== Caenorhabditis elegans selt-1.1 – Thioredoxin reductase-like selenoprotein T homolog selt-1.1 ==

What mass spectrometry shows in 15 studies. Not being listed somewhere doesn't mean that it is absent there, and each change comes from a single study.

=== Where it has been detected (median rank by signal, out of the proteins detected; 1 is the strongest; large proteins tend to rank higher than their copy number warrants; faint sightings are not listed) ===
* intestine	rank 850 of 2100 (1 study)
* larva	rank 1200 of 3300 (1 study)
* dauer larva	rank 1300 of 3100 (1 study)
* whole organism	rank 1900 of 4400 (2 studies, 1700 to 2000)
* adult worm	rank 1300 of 2100 (1 study)
* L4 larva	rank 2200 of 6000 (1 study)
* whole animal	rank 3100 of 6000 (1 study)
* whole body	rank 2900 of 5100 (5 studies, 2200 to 3300)
* young adult	rank 3400 of 5200 (2 studies, 3300 to 3500)

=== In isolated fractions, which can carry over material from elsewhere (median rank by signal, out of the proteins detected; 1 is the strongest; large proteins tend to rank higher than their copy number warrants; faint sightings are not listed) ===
* L4 larva, mitochondria	rank 880 of 5900 (1 study)

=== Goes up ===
* single whole adult Caenorhabditis elegans worms | adult day 10 vs adult day 1 | 1.5× (n=10)
* single whole adult Caenorhabditis elegans worms | adult day 5 vs adult day 1 | 1.7× (n=11)
* insoluble protein aggregates from Caenorhabditis elegans | day 6 vs day 0, wild type | 1.6× (n=3)

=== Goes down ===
* insoluble fraction of lysate from non-synchronized hsp-17 deletion Caenorhabditis elegans heated at 37 °C | added Sip1 vs no added chaperone | 2× (n=4)

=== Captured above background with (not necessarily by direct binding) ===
* GFP-Trap pull-downs from Caenorhabditis elegans | GCN-1 pull-down vs N2 control | quantified only in GCN-1 IP (n=3)

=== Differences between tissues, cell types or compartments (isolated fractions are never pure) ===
* Caenorhabditis elegans | gonad vs intestine, single-worm tissue | 18× lower (n=6)
* Caenorhabditis elegans | gonad vs intestine, tissue pooled from five worms | 9.4× lower (n=4)
* Caenorhabditis elegans | gonad vs intestine | 13× lower (n=3)